cdc8 – Tropomyosin, Schizosaccharomyces pombe [Q02088]

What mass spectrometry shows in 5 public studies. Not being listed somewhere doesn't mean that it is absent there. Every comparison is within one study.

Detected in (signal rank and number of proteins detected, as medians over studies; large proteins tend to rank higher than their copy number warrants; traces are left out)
* cultured cells	rank 370 of 1800 (4 studies, 110 to 470)

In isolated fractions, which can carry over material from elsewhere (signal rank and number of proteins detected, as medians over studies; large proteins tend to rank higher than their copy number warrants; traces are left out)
* cultured cells, culture medium	rank 210 of 2800 (1 study)

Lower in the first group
* culture medium of Schizosaccharomyces pombe cells grown in defined synthetic medium for 12 h | phosphate starvation for 12 h vs phosphate-replete medium | 2.3x (n=3)